slc44a1a – Choline transporter-like protein, Danio rerio

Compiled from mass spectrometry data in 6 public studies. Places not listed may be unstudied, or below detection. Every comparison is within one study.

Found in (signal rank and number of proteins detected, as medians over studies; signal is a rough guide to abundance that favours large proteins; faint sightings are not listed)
* gastrointestinal tract  #400 of 1700 (1 study)
* embryo  #3300 of 7700 (1 study)
* sperm  #2700 of 4700 (1 study)
* larva  #3100 of 6000 (1 study)
* larval trunk  #3200 of 5700 (1 study)
* PAC2 cells  #4200 of 6400 (1 study)